== zwf Glucose-6-phosphate 1-dehydrogenase (G6PD) (EC 1.1.1.49), Bacteroides thetaiotaomicron [Q8A8E6] ==

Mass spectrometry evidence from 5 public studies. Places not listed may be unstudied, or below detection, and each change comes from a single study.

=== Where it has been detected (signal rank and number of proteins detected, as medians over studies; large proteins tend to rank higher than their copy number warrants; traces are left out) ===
cultured cells (Bacteroides thetaiotaomicron with Agathobacter rectalis) | rank 190 of 2000 (1 study)
cultured cells | rank 200 of 1900 (4 studies, 84 to 400)

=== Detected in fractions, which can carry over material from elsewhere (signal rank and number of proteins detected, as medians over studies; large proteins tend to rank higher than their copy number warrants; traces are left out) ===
cultured cells, membranes | rank 790 of 3200 (1 study)

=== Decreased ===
BT1221 (G6PDH) deletion vs wild type, in whole cells of Bacteroides thetaiotaomicron VPI-5482: 130× (n=6)
rokA (glucokinase) deletion vs wild type, in whole cells of Bacteroides thetaiotaomicron VPI-5482: 1.7× (n=5)
rokA deletion in ppGpp0 background vs ppGpp0 alone, in whole cells of Bacteroides thetaiotaomicron VPI-5482: 2.4× (n=6)